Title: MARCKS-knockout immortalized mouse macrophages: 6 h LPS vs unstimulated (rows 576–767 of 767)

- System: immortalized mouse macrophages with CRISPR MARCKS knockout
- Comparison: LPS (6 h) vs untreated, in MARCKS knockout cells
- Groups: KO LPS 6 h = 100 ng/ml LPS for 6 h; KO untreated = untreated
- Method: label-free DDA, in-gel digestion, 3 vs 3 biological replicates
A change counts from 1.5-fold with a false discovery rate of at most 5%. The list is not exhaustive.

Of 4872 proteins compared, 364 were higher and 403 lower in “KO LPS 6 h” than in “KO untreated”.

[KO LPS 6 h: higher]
Symbol	Protein id	Name	Fold	Replicates agreeing
Cdk1	P11440	Cyclin-dependent kinase 1	1.6-fold	3/3
Smc4	Q8CG47	Structural maintenance of chromosomes protein 4	1.6-fold	3/3
Nufip2	Q5F2E7	FMR1-interacting protein NUFIP2	1.6-fold	3/3
Lig1	P37913	DNA ligase 1	1.6-fold	3/3
Tuba1a	P68369	Tubulin alpha-1A chain	1.6-fold	3/3
Rbm19	Q8R3C6	Probable RNA-binding protein 19	1.6-fold	3/3
Ifi35	Q9D8C4	Interferon-induced 35 kDa protein homolog	1.6-fold	3/3
Esyt2	Q3TZZ7	Extended synaptotagmin-2	1.6-fold	3/3
Glrx5	Q80Y14	Glutaredoxin-related protein 5, mitochondrial	1.6-fold	3/3
Gtf2f2	Q8R0A0	General transcription factor IIF subunit 2	1.6-fold	3/3
Eloc	P83940	Elongin-C	1.6-fold	3/3
Ldlr	P35951	Low-density lipoprotein receptor	1.6-fold	3/3
Dnajc21	E9Q8D0	DnaJ homolog subfamily C member 21	1.6-fold	3/3
Exosc10	P56960	Exosome complex component 10	1.6-fold	3/3
Rrp1b	Q91YK2	Ribosomal RNA processing protein 1 homolog B	1.6-fold	3/3
Rrp15	Q9CYX7	RRP15-like protein	1.6-fold	3/3
Rcl1	Q9JJT0	RNA 3'-terminal phosphate cyclase-like protein	1.6-fold	3/3
Ppp1r12a	Q9DBR7	Protein phosphatase 1 regulatory subunit 12A	1.6-fold	3/3
Exosc5	Q9CRA8	Exosome complex component RRP46	1.6-fold	3/3
Kif15	Q6P9L6	Kinesin-like protein KIF15	1.6-fold	3/3
Tyms	P07607	Thymidylate synthase	1.6-fold	3/3
Timm13	P62075	Mitochondrial import inner membrane translocase subunit Tim13	1.6-fold	3/3
Rps21	Q9CQR2	Small ribosomal subunit protein eS21	1.6-fold	3/3
Rps23	P62267	Small ribosomal subunit protein uS12	1.6-fold	3/3
Pik3ap1	Q9EQ32	Phosphoinositide 3-kinase adapter protein 1	1.6-fold	3/3
Rpl23	P62830	Large ribosomal subunit protein uL14	1.6-fold	3/3
Rps12	P63323	Small ribosomal subunit protein eS12	1.6-fold	3/3
Imp4	Q8VHZ7	U3 small nucleolar ribonucleoprotein protein IMP4	1.6-fold	3/3
Mettl16	Q9CQG2	RNA N(6)-adenosine-methyltransferase METTL16	1.6-fold	3/3
Bola1	Q9D8S9	BolA-like protein 1	1.6-fold	3/3
Tp53	P02340	Cellular tumor antigen p53	1.6-fold	3/3
Jmjd6	Q9ERI5	Bifunctional arginine demethylase and lysyl-hydroxylase JMJD6	1.6-fold	3/3
Bud31	Q6PGH1	Protein BUD31 homolog	1.6-fold	3/3
Rps5	P97461	Small ribosomal subunit protein uS7	1.6-fold	3/3
Ube2d3	P61079	Ubiquitin-conjugating enzyme E2 D3	1.6-fold	3/3
Gnl2	Q99LH1	Nucleolar GTP-binding protein 2	1.6-fold	3/3
Bag6	Q9Z1R2	Large proline-rich protein BAG6	1.6-fold	3/3
Mipep	A6H611	Mitochondrial intermediate peptidase	1.6-fold	3/3
Eef1e1	Q9D1M4	Eukaryotic translation elongation factor 1 epsilon-1	1.6-fold	3/3
Smc2	Q8CG48	Structural maintenance of chromosomes protein 2	1.5-fold	3/3
Dmxl2	Q8BPN8	DmX-like protein 2	1.5-fold	3/3
Sqstm1	Q64337	Sequestosome-1	1.5-fold	3/3
Cbx3	P23198	Chromobox protein homolog 3	1.5-fold	3/3
Rps17	P63276	Small ribosomal subunit protein eS17	1.5-fold	3/3
Lpcat4	Q6NVG1	Lysophospholipid acyltransferase LPCAT4	1.5-fold	3/3
Ehd1	Q9WVK4	EH domain-containing protein 1	1.5-fold	3/3
Ncbp2	Q9CQ49	Nuclear cap-binding protein subunit 2	1.5-fold	3/3
Gatad2a	Q8CHY6	Transcriptional repressor p66 alpha	1.5-fold	3/3
Dhfr	P00375	Dihydrofolate reductase	1.5-fold	3/3
Cyrib	Q921M7	CYFIP-related Rac1 interactor B	1.5-fold	3/3
Csnk2b	P67871	Casein kinase II subunit beta	1.5-fold	3/3
Lsm3	P62311	U6 snRNA-associated Sm-like protein LSm3	1.5-fold	3/3
Rpl7	P14148	Large ribosomal subunit protein uL30	1.5-fold	3/3
Mcm7	Q61881	DNA replication licensing factor MCM7	1.5-fold	3/3
Rps19	Q9CZX8	Small ribosomal subunit protein eS19	1.5-fold	3/3
Rps27l	Q6ZWY3	Small ribosomal subunit protein eS27-like	1.5-fold	3/3
Ier3ip1	Q9CR20	Immediate early response 3-interacting protein 1	1.5-fold	3/3
Dnph1	Q80VJ3	5-hydroxymethyl-dUMP N-hydrolase	1.5-fold	3/3
Itga5	P11688	Integrin alpha-5	1.5-fold	3/3
Aip	O08915	AH receptor-interacting protein	1.5-fold	3/3
Timm8a1	Q9WVA2	Mitochondrial import inner membrane translocase subunit Tim8 A	1.5-fold	3/3
Npm3	Q9CPP0	Nucleoplasmin-3	1.5-fold	3/3
Rpl36	P47964	Large ribosomal subunit protein eL36	1.5-fold	3/3
Bud13	Q8R149	BUD13 homolog	1.5-fold	3/3
Anp32e	P97822	Acidic leucine-rich nuclear phosphoprotein 32 family member E	1.5-fold	3/3
Rrp1	P56183	Ribosomal RNA processing protein 1 homolog A	1.5-fold	3/3
H4c1	P62806	Histone H4	1.5-fold	3/3
Ftsj3	Q9DBE9	pre-rRNA 2'-O-ribose RNA methyltransferase FTSJ3	1.5-fold	3/3
Pwp2	Q8BU03	Periodic tryptophan protein 2 homolog	1.5-fold	3/3
Swap70	Q6A028	Switch-associated protein 70	1.5-fold	3/3

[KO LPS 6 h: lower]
Gene	Protein id	Name	Fold	Replicates agreeing
Gclm	O09172	Glutamate--cysteine ligase regulatory subunit	1.7-fold	3/3
Ap3b1	Q9Z1T1	AP-3 complex subunit beta-1	1.7-fold	3/3
Sqor	Q9R112	Sulfide:quinone oxidoreductase, mitochondrial	1.7-fold	3/3
Atg5	Q99J83	Autophagy protein 5	1.7-fold	3/3
Prkag1	O54950	5'-AMP-activated protein kinase subunit gamma-1	1.7-fold	3/3
Serpinb6	Q60854	Serpin B6	1.7-fold	3/3
Fnbp1	Q80TY0	Formin-binding protein 1	1.7-fold	3/3
Afg3l2	Q8JZQ2	Mitochondrial inner membrane m-AAA protease component AFG3L2	1.7-fold	3/3
Ndufaf7	Q9CWG8	Protein arginine methyltransferase NDUFAF7, mitochondrial	1.7-fold	3/3
Htt	P42859	Huntingtin	1.7-fold	3/3
Gys1	Q9Z1E4	Glycogen [starch] synthase, muscle	1.7-fold	3/3
Mpi	Q924M7	Mannose-6-phosphate isomerase	1.7-fold	3/3
Plec	Q9QXS1	Plectin	1.7-fold	3/3
Mmut	P16332	Methylmalonyl-CoA mutase, mitochondrial	1.7-fold	3/3
Lrpap1	P55302	Alpha-2-macroglobulin receptor-associated protein	1.7-fold	3/3
Cux1	P53564	Homeobox protein cut-like 1	1.7-fold	3/3
Hmox1	P14901	Heme oxygenase 1	1.7-fold	3/3
Pdlim4	P70271	PDZ and LIM domain protein 4	1.7-fold	3/3
Aldh3b1	Q80VQ0	Aldehyde dehydrogenase family 3 member B1	1.7-fold	3/3
Copb2	O55029	Coatomer subunit beta'	1.7-fold	3/3
Hells	Q60848	Lymphocyte-specific helicase	1.7-fold	3/3
Mtnd5	P03921	NADH-ubiquinone oxidoreductase chain 5	1.7-fold	3/3
Tbc1d22a	Q8R5A6	TBC1 domain family member 22A	1.7-fold	3/3
Arl8b	Q9CQW2	ADP-ribosylation factor-like protein 8B	1.7-fold	3/3
Themis2	Q91YX0	Protein THEMIS2	1.7-fold	3/3
Rab5b	P61021	Ras-related protein Rab-5B	1.7-fold	3/3
Anxa6	P14824	Annexin A6	1.7-fold	3/3
Specc1	Q5SXY1	Cytospin-B	1.6-fold	3/3
Msr1	P30204	Macrophage scavenger receptor types I and II	1.6-fold	3/3
Acads	Q07417	Short-chain specific acyl-CoA dehydrogenase, mitochondrial	1.6-fold	3/3
Sqle	P52019	Squalene monooxygenase	1.6-fold	3/3
Amdhd2	Q8JZV7	N-acetylglucosamine-6-phosphate deacetylase	1.6-fold	3/3
Pkm	P52480	Pyruvate kinase PKM	1.6-fold	3/3
Agps	Q8C0I1	Alkyldihydroxyacetonephosphate synthase, peroxisomal	1.6-fold	3/3
Man2a1	P27046	Alpha-mannosidase 2	1.6-fold	3/3
Srsf7	Q8BL97	Serine/arginine-rich splicing factor 7	1.6-fold	3/3
Alkbh5	Q3TSG4	RNA demethylase ALKBH5	1.6-fold	3/3
Cmas	Q99KK2	N-acylneuraminate cytidylyltransferase	1.6-fold	3/3
Prxl2a	Q9CYH2	Peroxiredoxin-like 2A	1.6-fold	3/3
P4ha2	Q60716	Prolyl 4-hydroxylase subunit alpha-2	1.6-fold	3/3
Actr10	Q9QZB7	Actin-related protein 10	1.6-fold	3/3
Capza2	P47754	F-actin-capping protein subunit alpha-2	1.6-fold	3/3
Mycbp2	Q7TPH6	E3 ubiquitin-protein ligase MYCBP2	1.6-fold	3/3
Anxa3	O35639	Annexin A3	1.6-fold	3/3
Selenoh	Q3UQA7	Selenoprotein H	1.6-fold	3/3
Anpep	P97449	Aminopeptidase N	1.6-fold	3/3
Stam2	O88811	Signal transducing adapter molecule 2	1.6-fold	3/3
Atp1a1	Q8VDN2	Sodium/potassium-transporting ATPase subunit alpha-1	1.6-fold	3/3
Dpm3	Q9D1Q4	Dolichol-phosphate mannosyltransferase subunit 3	1.6-fold	3/3
Elp1	Q7TT37	Elongator complex protein 1	1.6-fold	3/3
Prdx5	P99029	Peroxiredoxin-5, mitochondrial	1.6-fold	3/3
Fech	P22315	Ferrochelatase, mitochondrial	1.6-fold	3/3
Araf	P04627	Serine/threonine-protein kinase A-Raf	1.6-fold	3/3
Vps33b	P59016	Vacuolar protein sorting-associated protein 33B	1.6-fold	3/3
Dgkz	Q80UP3	Diacylglycerol kinase zeta	1.6-fold	3/3
Eno3	P21550	Beta-enolase	1.6-fold	3/3
Nudt19	P11930	Acyl-coenzyme A diphosphatase NUDT19	1.6-fold	3/3
Srbd1	Q497V5	S1 RNA-binding domain-containing protein 1	1.6-fold	3/3
Tbl1x	Q9QXE7	F-box-like/WD repeat-containing protein TBL1X	1.6-fold	3/3
Chordc1	Q9D1P4	Cysteine and histidine-rich domain-containing protein 1	1.6-fold	3/3
Atp6v0a1	Q9Z1G4	V-type proton ATPase 116 kDa subunit a 1	1.6-fold	3/3
Ap1m1	P35585	AP-1 complex subunit mu-1	1.6-fold	3/3
Echs1	Q8BH95	Enoyl-CoA hydratase, mitochondrial	1.6-fold	3/3
Gdi1	P50396	Rab GDP dissociation inhibitor alpha	1.6-fold	3/3
Cct3	P80318	T-complex protein 1 subunit gamma	1.6-fold	3/3
Gsr	P47791	Glutathione reductase, mitochondrial	1.6-fold	3/3
Alcam	Q61490	CD166 antigen	1.6-fold	3/3
Tollip	Q9QZ06	Toll-interacting protein	1.6-fold	3/3
Pdhb	Q9D051	Pyruvate dehydrogenase E1 component subunit beta, mitochondrial	1.6-fold	3/3
Stt3a	P46978	Dolichyl-diphosphooligosaccharide--protein glycosyltransferase subunit STT3A	1.6-fold	3/3
Pald1	P70261	Paladin	1.6-fold	3/3
Apeh	Q8R146	Acylamino-acid-releasing enzyme	1.6-fold	3/3
Dars1	Q922B2	Aspartate--tRNA ligase, cytoplasmic	1.6-fold	3/3
Myo1c	Q9WTI7	Unconventional myosin-Ic	1.6-fold	3/3
Rdh11	Q9QYF1	Retinol dehydrogenase 11	1.6-fold	3/3
Renbp	P82343	N-acylglucosamine 2-epimerase	1.6-fold	3/3
Inpp5d	Q9ES52	Phosphatidylinositol 3,4,5-trisphosphate 5-phosphatase 1	1.6-fold	3/3
Snx7	Q9CY18	Sorting nexin-7	1.6-fold	3/3
Anxa1	P10107	Annexin A1	1.6-fold	3/3
Abhd12	Q99LR1	Lysophosphatidylserine lipase ABHD12	1.6-fold	3/3
Mrps30	Q9D0G0	Large ribosomal subunit protein mL65	1.6-fold	3/3
Vps13c	Q8BX70	Intermembrane lipid transfer protein VPS13C	1.6-fold	3/3
Mrpl14	Q9D1I6	Large ribosomal subunit protein uL14m	1.6-fold	3/3
Slc25a22	Q9D6M3	Mitochondrial glutamate carrier 1	1.6-fold	3/3
Idh1	O88844	Isocitrate dehydrogenase [NADP] cytoplasmic	1.6-fold	3/3
Pld4	Q8BG07	5'-3' exonuclease PLD4	1.6-fold	3/3
Hnrnpll	Q921F4	Heterogeneous nuclear ribonucleoprotein L-like	1.6-fold	3/3
Pex19	Q8VCI5	Peroxisomal biogenesis factor 19	1.6-fold	3/3
Exoc2	Q9D4H1	Exocyst complex component 2	1.6-fold	3/3
Htra2	Q9JIY5	Serine protease HTRA2, mitochondrial	1.5-fold	3/3
Txnrd1	Q9JMH6	Thioredoxin reductase 1, cytoplasmic	1.5-fold	3/3
Fkbp15	Q6P9Q6	FK506-binding protein 15	1.5-fold	3/3
Smc3	Q9CW03	Structural maintenance of chromosomes protein 3	1.5-fold	3/3
Gpaa1	Q9WTK3	GPI-anchor transamidase component GPAA1	1.5-fold	3/3
Sf3b4	Q8QZY9	Splicing factor 3B subunit 4	1.5-fold	3/3
Paat	Q9D2Q3	ATPase PAAT	1.5-fold	3/3
Flad1	Q8R123	FAD synthase	1.5-fold	3/3
Emc1	Q8C7X2	ER membrane protein complex subunit 1	1.5-fold	3/3
Wdfy4	E9Q2M9	WD repeat- and FYVE domain-containing protein 4	1.5-fold	3/3
Sin3a	Q60520	Paired amphipathic helix protein Sin3a	1.5-fold	3/3
Niban2	Q8R1F1	Protein Niban 2	1.5-fold	3/3
Cyfip1	Q7TMB8	Cytoplasmic FMR1-interacting protein 1	1.5-fold	3/3
Hsd17b11	Q9EQ06	Estradiol 17-beta-dehydrogenase 11	1.5-fold	3/3
Hexa	P29416	Beta-hexosaminidase subunit alpha	1.5-fold	3/3
Cth	Q8VCN5	Cystathionine gamma-lyase	1.5-fold	3/3
Rab8b	P61028	Ras-related protein Rab-8B	1.5-fold	3/3
Wdhd1	P59328	WD repeat and HMG-box DNA-binding protein 1	1.5-fold	3/3
Fam162a	Q9D6U8	Protein FAM162A	1.5-fold	3/3
Nudcd1	Q6PIP5	NudC domain-containing protein 1	1.5-fold	3/3
Rab10	P61027	Ras-related protein Rab-10	1.5-fold	3/3
Orc2	Q60862	Origin recognition complex subunit 2	1.5-fold	3/3
Arf1	P84078	ADP-ribosylation factor 1	1.5-fold	3/3
Fabp4	P04117	Fatty acid-binding protein, adipocyte	1.5-fold	3/3
Was	P70315	Actin nucleation-promoting factor WAS	1.5-fold	3/3
Eif4a2	P10630	Eukaryotic initiation factor 4A-II	1.5-fold	3/3
Ctsz	Q9WUU7	Cathepsin Z	1.5-fold	3/3
Vim	P20152	Vimentin	1.5-fold	3/3
Rps6ka3	P18654	Ribosomal protein S6 kinase alpha-3	1.5-fold	3/3
Vps26a	P40336	Vacuolar protein sorting-associated protein 26A	1.5-fold	3/3
Parp3	Q3ULW8	Protein mono-ADP-ribosyltransferase PARP3	1.5-fold	3/3
Abca1	P41233	Phospholipid-transporting ATPase ABCA1	1.5-fold	3/3
Syk	P48025	Tyrosine-protein kinase SYK	1.5-fold	3/3